**CELE_Y60C6A.1 CX domain-containing protein, Caenorhabditis elegans [Q9UAZ5]**

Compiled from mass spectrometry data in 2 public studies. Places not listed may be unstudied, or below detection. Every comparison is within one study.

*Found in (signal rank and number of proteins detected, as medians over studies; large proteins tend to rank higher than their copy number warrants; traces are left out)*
  dauer larva; rank 1900 of 3100 (1 study)

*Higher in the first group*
  whole L1 larvae of Caenorhabditis elegans (wild type N2) | UV-B (60 mJ/cm2, 6 h) vs mock treatment | 2.5x (n=5)
  whole L1 larvae of Caenorhabditis elegans lin-52(n771) mutants | UV-B (60 mJ/cm2, 6 h) vs mock treatment | 2.4x (n=5)

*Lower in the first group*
  whole daf-2(e1370) mutant Caenorhabditis elegans larvae | L3 larvae (exiting dauer) vs dauer larvae | quantified only in dauer (n=3)